## Saccharomyces cerevisiae VID24 (GID complex substrate-recognition subunit 4) [P38263]

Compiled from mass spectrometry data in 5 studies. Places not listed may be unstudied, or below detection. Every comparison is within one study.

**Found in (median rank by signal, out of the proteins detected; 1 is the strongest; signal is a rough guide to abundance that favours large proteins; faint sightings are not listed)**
cultured cells  rank 2400 of 4000 (2 studies, 2300 to 2500)

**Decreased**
Saccharomyces cerevisiae BY4741 cells | 2 h glycerol at 37°C vs glucose, wild type | 7.7x (n=4)

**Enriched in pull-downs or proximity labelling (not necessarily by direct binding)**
anti-HA pull-downs from Saccharomyces cerevisiae cells grown on glucose | HA-Gid1 pull-down vs untagged control, cells grown on glucose | quantified only in Gid1 glucose (n=4)
anti-HA pull-downs from Saccharomyces cerevisiae cells grown on glucose | HA-Gid7 pull-down vs untagged control, cells grown on glucose | quantified only in Gid7 glucose (n=4)
anti-HA pull-downs from Saccharomyces cerevisiae cells grown on ethanol | HA-Gid1 pull-down vs untagged control, cells grown on ethanol | quantified only in Gid1 ethanol (n=4)
anti-HA pull-downs from Saccharomyces cerevisiae cells grown on ethanol | HA-Gid7 pull-down vs untagged control, cells grown on ethanol | quantified only in Gid7 ethanol (n=4)

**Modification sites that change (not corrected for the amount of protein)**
S27 phosphorylation (P38263): Saccharomyces cerevisiae cells grown in synthetic dextrose complete medium | rapamycin for 1 h vs untreated, in npr1 deletion cells | 1.6x higher (n=3)